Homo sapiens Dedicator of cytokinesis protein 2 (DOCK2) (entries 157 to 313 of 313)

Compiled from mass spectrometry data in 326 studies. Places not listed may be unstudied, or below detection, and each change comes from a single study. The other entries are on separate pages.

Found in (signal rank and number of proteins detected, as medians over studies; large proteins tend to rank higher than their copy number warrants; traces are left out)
  carotid atherosclerotic plaque; rank 2000 of 4400 (1 study)
  appendix; rank 1300 of 2000 (1 study)
  pancreatic stroma; rank 2300 of 5300 (1 study)
  colon mucosa; rank 2100 of 4600 (2 studies, 1900 to 2400)
  lung tumor; rank 2400 of 5700 (4 studies, 830 to 4400)
  breast; rank 2700 of 6600 (2 studies, 1800 to 3500)
  oral squamous cell carcinoma; rank 2200 of 4600 (1 study)
  colon; rank 2200 of 4400 (6 studies, 510 to 3300)
  blood; rank 1900 of 3400 (1 study)
  SET-2 cells; rank 2600 of 5900 (1 study)
  exocrine pancreas parenchyma; rank 2700 of 5900 (1 study)
  metastatic pancreatic ductal adenocarcinoma tumor; rank 3000 of 7000 (1 study)
  liver; rank 2600 of 5000 (8 studies, middle half 2200 to 3300)
  craniopharyngioma; rank 2900 of 5300 (1 study)
  HUVEC; rank 3300 of 6500 (1 study)
  ovarian tumor; rank 3600 of 7300 (3 studies, 3400 to 3900)
  mesenchymal stem cells; rank 3600 of 7500 (1 study)
  HBEC3-KT cells; rank 2900 of 4600 (1 study)
  liver metastasis; rank 3700 of 7000 (1 study)
  tumor; rank 3500 of 6200 (1 study)
  adrenal gland; rank 3700 of 6900 (2 studies, 3600 to 3800)
  esophagus; rank 3400 of 5900 (2 studies, 3300 to 3600)
  skin; rank 3100 of 4700 (3 studies, 400 to 3400)
  pancreatic cancer cells; rank 3700 of 6300 (1 study)
  colorectal tumor; rank 3700 of 6100 (3 studies, 2400 to 3800)
  MDA-MB-231 cells; rank 4300 of 7700 (3 studies, 3800 to 5300)
  osteoblasts; rank 4300 of 7100 (1 study)
  white matter; rank 4300 of 6900 (1 study)
  thoracic aorta; rank 4500 of 6800 (1 study)
  giant cell tumor of bone cells; rank 4600 of 7000 (1 study)
  MFM223 and MDA-MB-231 cells; rank 4700 of 6900 (1 study)
  dermal microvascular endothelial cells; rank 4500 of 6500 (1 study)
  colon organoids; rank 5000 of 7400 (1 study)
  induced pluripotent stem cells; rank 5700 of 8600 (2 studies, 5100 to 6200)
  U2OS cells; rank 5700 of 8700 (1 study)
  kidney tubular epithelial cells; rank 6200 of 9200 (1 study)
  Merkel cell carcinoma xenograft tumor (Homo sapiens with Mus musculus); rank 7000 of 11000 (1 study)

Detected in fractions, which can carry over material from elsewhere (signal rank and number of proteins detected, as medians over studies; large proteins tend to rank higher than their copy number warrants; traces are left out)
  plasma cells, cell surface; rank 51 of 3500 (1 study)
  KE-37 cells, centrosomes; rank 130 of 3000 (1 study)
  metastatic melanoma tissue, extracellular vesicles; rank 290 of 6000 (1 study)
  ARH-77 cells, cell surface; rank 210 of 2500 (1 study)
  primary NK cells, extracellular vesicles; rank 190 of 1700 (1 study)
  MM.1S cells, cell surface; rank 250 of 2900 (1 study)
  EBV B lymphoblastoid cells, cell surface; rank 270 of 2700 (1 study)
  BEL-1 cells, cell surface; rank 280 of 2300 (1 study)
  KBM-7 cells, chromatin; rank 380 of 3200 (1 study)
  Jurkat cells, extracellular vesicles; rank 460 of 4100 (2 studies, 110 to 810)
  KOPN-8 cells, cell surface; rank 360 of 2100 (1 study)
  L363 cells, cell surface; rank 490 of 3000 (1 study)
  RPMI 8226 cells, cell surface; rank 510 of 2900 (2 studies, 470 to 550)
  BV-173 cells, cell surface; rank 480 of 2500 (1 study)
  REH cells, cell surface; rank 470 of 2300 (1 study)
  neutrophils, cytosol; rank 400 of 1500 (1 study)
  SEM cells, cell surface; rank 530 of 2400 (1 study)
  RS4;11 cells, cell surface; rank 570 of 2600 (1 study)
  MOLM-13 cells, mitochondria; rank 560 of 2100 (1 study)
  MOLM-14 cells, extracellular vesicles; rank 700 of 2800 (1 study)
  TOM-1 cells, cell surface; rank 650 of 2300 (1 study)
  BLaER1 cells, chromatin; rank 940 of 4800 (1 study)

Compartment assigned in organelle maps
  nucleus (UniProt gives endomembrane system and cytoplasm); U2OS cells, THP-1 cells

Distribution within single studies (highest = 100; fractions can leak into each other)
  haematopoietic and lymphoid cancer cell lines 100, biliary tract cancer cell lines 8, upper aerodigestive tract cancer cell lines 8, urinary tract cancer cells 8, down to prostate cancer cell lines 5
  HCC2157 cells 100, SUM185PE cells 21, MDA-MB-231 cells 16, MDA-MB-453 cells 15, down to BT-549 cells 4
  Kupffer cells 100
  EBV B lymphoblastoid cells cell surface 100, BEL-1 cells cell surface 73, KOPN-8 cells cell surface 54, REH cells cell surface 45, down to RS4;11 cells cell surface 26
  KG-1 cells 100, PLB-985 cells 96, ME-1 cells 91, SKM-1 cells 90, down to SET-2 cells 7
  MOLT-13 cells 100, BE-13 cells 91, COG-LL-355h cells 90, TALL-104 cells 90, down to SUP-B15 cells 19
  Jurkat cells 100, CAL-33 cells 30, SK-N-AS cells 20, HEK293T cells 20
  Jurkat cells 100, K562 cells 5
  Jurkat cells 100, RKO cells 1, U2OS cells 1, HepG2 cells 1, down to GAMG cells 1
  NOMO-1 cells 100, MOLM-16 cells 24, K562 cells 21

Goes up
  7 days storage vs immediate processing, citrate tube — large extracellular vesicles isolated from blood plasma of healthy adults — quantified only in Citrate 7 d (n=3)
  day 10 of neuronal differentiation vs undifferentiated iPSCs — human KOLF2.1J iPSCs differentiated into neurons in culture — 2.4-fold (n=5)
  day 14 of neuronal differentiation vs undifferentiated iPSCs — human KOLF2.1J iPSCs differentiated into neurons in culture — 2.6-fold (n=5)
  day 21 of neuronal differentiation vs undifferentiated iPSCs — human KOLF2.1J iPSCs differentiated into neurons in culture — 3.4-fold (n=5)
  day 28 of neuronal differentiation vs undifferentiated iPSCs — human KOLF2.1J iPSCs differentiated into neurons in culture — 4.1-fold (n=5)
  MYLIP knockdown vs non-targeting control — lysosomes isolated by Lyso-IP from human K562 CRISPRi cells (total lysosomal extract) — 1.4-fold (n=3)
  ATP6V1E1 knockdown vs non-targeting control — lysosomes isolated by Lyso-IP from human K562 CRISPRi cells (total lysosomal extract) — 1.3-fold (n=3)
  lymphocyte-rich hepatocellular carcinoma vs adjacent normal tissue — formalin-fixed paraffin-embedded liver tissue from patients with hepatocellular carcinoma — 6.8-fold (n=13)
  radioresistant vs parental (radiosensitive) — human MDA-MB-231 triple-negative breast cancer cells — quantified only in radioresistant (n=3)
  periprosthetic joint infection vs non-infectious arthroplasty failure — sonicate fluid from arthroplasty components removed at revision surgery from people — 4.1-fold (n=24)
  TNF plus cycloheximide (4 h) vs before treatment — culture supernatant of human THP-1 cells — quantified only in 4 h (n=4)
  IDN-6556 added to TNF plus Smac mimetic (7 h) — culture supernatant of human U937 cells — quantified only in necroptosis 7h (n=4)

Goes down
  adrenocortical tumour vs normal adrenal tissue — adrenal gland tissue from children — 1.6-fold (n=32)
  EBV infection (2 days) vs uninfected — primary B cells isolated from human peripheral blood and cultured — 1.5-fold (n=3)
  EBV infection (4 days) vs uninfected — primary B cells isolated from human peripheral blood and cultured — 1.7-fold (n=3)
  EBV infection (7 days) vs uninfected — primary B cells isolated from human peripheral blood and cultured — 1.6-fold (n=3)
  EBV infection (14 days) vs uninfected — primary B cells isolated from human peripheral blood and cultured — 1.5-fold (n=3)
  EBV infection (28 days) vs uninfected — primary B cells isolated from human peripheral blood and cultured — 1.5-fold (n=3)
  24 h after induction vs uninduced, both DMSO vehicle — chromatin fraction of human BLaER1 cells — 1.7-fold (n=3)
  48 h after BCR stimulation vs before stimulation — primary chronic lymphocytic leukemia B cells from peripheral blood of patients, cultured ex vivo — 1.7-fold (n=6)
  colorectal cancer tumor vs adjacent normal tissue — colon tissue from colorectal cancer patients — 1.8-fold (n=45)
  embryoid body differentiation vs undifferentiated stem cells — embryoid bodies differentiated from human HS980 embryonic stem cells vs human HS980 embryonic stem cells — 1.6-fold (n=3)
  day 2 vs day 0 of neuronal differentiation — H9 human embryonic stem cells differentiating into induced neurons by NGN2 induction — 1.4-fold (n=2)
  day 4 vs day 0 of neuronal differentiation — H9 human embryonic stem cells differentiating into induced neurons by NGN2 induction — 2.3-fold (n=2)
  day 6 vs day 0 of neuronal differentiation — H9 human embryonic stem cells differentiating into induced neurons by NGN2 induction — 3.5-fold (n=2)
  day 8 vs day 0 of neuronal differentiation — H9 human embryonic stem cells differentiating into induced neurons by NGN2 induction — 4.7-fold (n=2); this study has 2 more such comparisons
  iPSC 201B7 vs parental dermal fibroblasts — human induced pluripotent stem cells 201B7 vs human dermal fibroblasts HDF1388 in culture — 3-fold (n=3)
  LIN28A overexpression vs empty vector — human K562 cells stably transduced with a lentiviral vector — 1.4-fold (n=3)
  M1 macrophages vs monocytes — monocyte-derived myeloid cells from healthy human blood donors vs monocytes from healthy human blood donors — 1.7-fold (n=3)
  M2 macrophages vs monocytes — monocyte-derived myeloid cells from healthy human blood donors vs monocytes from healthy human blood donors — 1.8-fold (n=3)
  palbociclib (7 days) vs DMSO, in serum-containing medium — human MDA-MB-231 breast cancer cells — 1.3-fold (n=2)
  palbociclib (7 days) vs DMSO, serum-free medium for the last 24 h — human MDA-MB-231 breast cancer cells — 1.4-fold (n=3)
  100 nM crenolanib vs DMSO control — extracellular vesicles secreted by human MOLM-14 acute myeloid leukemia cells — 1.5-fold (n=3)
  interferon gamma (M1 polarisation) vs M-CSF-only control — surface proteins of human monocyte-derived macrophages differentiated in culture from CD14+ blood monocytes — 1.5-fold (n=2)
  CAF-induced MDSC vs immature dendritic cells — monocyte-derived myeloid cells from healthy human blood donors — 1.5-fold (n=3)
  signet ring carcinoma cells vs non-cancerous epithelial cells — laser-microdissected cells from formalin-fixed prostate tissue of a patient with signet ring cell carcinoma — 3.5-fold (n=3)
  differentiation for 10 days vs undifferentiated, wild type — human SH-SY5Y neuroblastoma cells — quantified only in WT undifferentiated (n=3)
  primary ciliary dyskinesia vs cystic fibrosis before therapy — sputum of adults and adolescents — 2-fold (n=29)
  chronic vs acute stimulation at day 6 — in vitro stimulated primary human T cells — 1.7-fold (n=3)
  chronic vs acute stimulation at day 8 — in vitro stimulated primary human T cells — 1.8-fold (n=3)
  Semliki Forest virus infection vs mock — human THP-1 cells — 1.8-fold (n=4)

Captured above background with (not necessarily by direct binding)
  nanoparticle set A enrichment vs no nanoparticles — human cerebrospinal fluid peptides in the flow-through of mixed-mode anion exchange glycopeptide enrichment — quantified only in Nanoparticle A (n=2)
  nanoparticle set B enrichment vs no nanoparticles — human cerebrospinal fluid peptides in the flow-through of mixed-mode anion exchange glycopeptide enrichment — quantified only in Nanoparticle B (n=2)
  Kv1.3-TurboID fusion pull-down vs non-TurboID control pull-down — streptavidin pull-downs of biotinylated proteins from human Jurkat T cells — 8.7-fold (n=3)
  poly(I:C) vs poly(C) — nucleic acid affinity pull-downs from lysates of human THP-1 cells — 4.3-fold (n=4)
  CDK11 pull-down vs rabbit IgG, DMSO-treated cells — pull-downs from nuclear and chromatin lysates of human THP-1 cells — 7.7-fold (n=3)
  CDK11 pull-down vs rabbit IgG, OTS964-treated cells — pull-downs from nuclear and chromatin lysates of human THP-1 cells — 5.5-fold (n=3)

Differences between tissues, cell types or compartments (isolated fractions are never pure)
  immune-enriched vs tumor-enriched cellular neighborhood — archival FFPE triple-negative breast cancer tissue, laser-microdissected cellular neighborhoods — 12-fold higher (n=4)
  nucleus vs cytosol, resting cells — Homo sapiens CD4+ T cells — 2.1-fold lower (n=3)
  membrane/organelle fraction vs cytosol, resting cells — Homo sapiens CD4+ T cells — 2.1-fold lower (n=3)
  RS4;11 B-ALL cells vs EBV B lymphoblastoid cells — Homo sapiens cell surface — 2.9-fold lower (n=3)

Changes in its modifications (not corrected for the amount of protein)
  K1054 GlyGly(K) remnant of ubiquitin and ISG15 conjugation (Q92608): ISG15 knockdown vs control — lipid droplets isolated from oleic acid-treated, Mycobacterium tuberculosis-infected human THP-1 macrophages — 1.9-fold lower (n=3)
  K151 GlyGly(K) remnant of ubiquitin and ISG15 conjugation (Q92608): ISG15 knockdown vs control — lipid droplets isolated from oleic acid-treated, Mycobacterium tuberculosis-infected human THP-1 macrophages — 2.3-fold lower (n=3)
  S1319 phosphorylation (Q92608): differentiated adipocytes (solvent) vs preadipocytes — differentiated human SGBS adipocytes at day 12 vs human SGBS preadipocytes — quantified only in solvent (n=4)
  S1635 phosphorylation (Q92608): z-VAD-FMK added to carfilzomib vs carfilzomib alone — human MM.1S multiple myeloma cells — 4.1-fold lower (n=3)
  S1672 phosphorylation (Q92608): 30 min anti-IgM stimulation vs unstimulated, both with DMSO solvent — human BL-2 Burkitt lymphoma cells — 1.4-fold higher (n=2)
  S1685 phosphorylation (Q92608): 30 min anti-IgM stimulation vs unstimulated, both with DMSO solvent — human BL-2 Burkitt lymphoma cells — 2.5-fold higher (n=2)
  S1685 phosphorylation (Q92608): CRP-XL (10 µg/ml, 5 min) vs resting — washed blood platelets from healthy adult volunteers — 1.5-fold higher (n=5)
  S1685 phosphorylation (Q92608): activation for 15 min vs unstimulated — human Jurkat T cells — 1.8-fold higher (n=3)
  S1685 phosphorylation (Q92608): activation for 6 h vs unstimulated — human Jurkat T cells — 1.9-fold higher (n=3)
  S1685 phosphorylation (Q92608): activation for 18 h vs unstimulated — human Jurkat T cells — 1.7-fold higher (n=3)
  S1685 phosphorylation (Q92608): SCF (8 min) vs untreated — human skin-derived mast cells cultured from skin — 2.2-fold higher (n=3)
  S1685 phosphorylation (Q92608): SCF (30 min) vs untreated — human skin-derived mast cells cultured from skin — 4-fold higher (n=3)
  S1685 phosphorylation (Q92608): SCF (8 min) vs untreated — human skin-derived mast cells cultured from foreskin tissue — 2.8-fold higher (n=3)
  S1685 phosphorylation (Q92608): SCF (30 min) vs untreated — human skin-derived mast cells cultured from foreskin tissue — 4-fold higher (n=3)
  S1685 phosphorylation (Q92608): 4 days vs 0 min of differentiation — human pluripotent stem cells differentiating into cerebral organoids — 1.4-fold lower (n=4)
  S1685 phosphorylation (Q92608): lipid-tethered Siglec-9 glycopolypeptide vs vehicle, both with LPS for 5 min — CMAS knockout THP-1 macrophages stimulated with LPS — 2.3-fold higher (n=3)
  S1688 phosphorylation (Q92608): CRP-XL (10 µg/ml, 5 min) vs resting — washed blood platelets from healthy adult volunteers — 2.2-fold higher (n=5)
  S1706 phosphorylation (Q92608): hypoxia and glucose deprivation vs normoxia and glucose-replete — human 5637 bladder cancer cells — 2.3-fold higher (n=3)
  S1706 phosphorylation (Q92608): 30 min anti-IgM stimulation vs unstimulated, both with DMSO solvent — human BL-2 Burkitt lymphoma cells — 1.3-fold higher (n=2)
  S1706 phosphorylation (Q92608): CRP-XL (10 µg/ml, 5 min) vs resting — washed blood platelets from healthy adult volunteers — 1.5-fold higher (n=5)
  S1706 phosphorylation (Q92608): activation for 6 h vs unstimulated — human Jurkat T cells — 1.7-fold lower (n=3)
  S1718 phosphorylation (Q92608): CRP-XL (10 µg/ml, 5 min) vs resting — washed blood platelets from healthy adult volunteers — 2-fold higher (n=5)
  S1724 phosphorylation (Q92608): SCF (8 min) vs untreated — human skin-derived mast cells cultured from skin — 3.7-fold higher (n=3)
  S1731 phosphorylation (Q92608): 30 min anti-IgM stimulation vs unstimulated, both with DMSO solvent — human BL-2 Burkitt lymphoma cells — 2-fold lower (n=2)
  S1731 phosphorylation (Q92608): prostaglandin E2 vs untreated — human primary CD8+ T cells — 2-fold lower (n=5)
  S1731 phosphorylation (Q92608): 10% serum (10 min) vs untreated — human ML-1 cells — 1.9-fold lower (n=4)
  S1731 phosphorylation (Q92608): lipid-tethered Siglec-9 glycopolypeptide vs vehicle, both with LPS for 5 min — CMAS knockout THP-1 macrophages stimulated with LPS — 1.7-fold lower (n=3)
  S1784 phosphorylation (Q92608): 30 min anti-IgM stimulation vs unstimulated, both with DMSO solvent — human BL-2 Burkitt lymphoma cells — 1.7-fold lower (n=2)
  S1784 phosphorylation (Q92608): activation for 15 min vs unstimulated — human Jurkat T cells — 2.4-fold lower (n=3)
  S1784 phosphorylation (Q92608): activation for 6 h vs unstimulated — human Jurkat T cells — 5.9-fold lower (n=3)
  S1784 phosphorylation (Q92608): activation for 18 h vs unstimulated — human Jurkat T cells — 2.8-fold lower (n=3)
  S587 phosphorylation (Q92608): activation for 18 h vs unstimulated — human Jurkat T cells — 1.8-fold lower (n=3)
  S587 phosphorylation (Q92608): 10% serum (10 min) vs untreated — human ML-1 cells — 1.6-fold higher (n=4)
  S838 phosphorylation (Q92608): 8 days vs 0 min of differentiation — human pluripotent stem cells differentiating into cerebral organoids — 1.5-fold lower (n=4)
  T1733 phosphorylation (Q92608): 30 min anti-IgM stimulation vs unstimulated, both with DMSO solvent — human BL-2 Burkitt lymphoma cells — 1.8-fold lower (n=2)
  T1786 phosphorylation (Q92608): 30 min anti-IgM stimulation vs unstimulated, both with DMSO solvent — human BL-2 Burkitt lymphoma cells — 2.2-fold lower (n=2)